Title: PF3D7_1224400 (WD repeat-containing protein, putative), Plasmodium falciparum

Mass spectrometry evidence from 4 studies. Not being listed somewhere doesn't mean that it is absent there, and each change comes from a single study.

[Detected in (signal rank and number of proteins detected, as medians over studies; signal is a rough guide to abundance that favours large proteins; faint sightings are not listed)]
  asexual blood stage (Plasmodium falciparum with Homo sapiens)  rank 1300 of 5900 (1 study)
  cultured cells  rank 1600 of 3800 (2 studies, 1100 to 2200)
  gametocytes  rank 1900 of 4300 (1 study)
  cultured cells (Plasmodium falciparum with Homo sapiens)  rank 1700 of 2500 (1 study)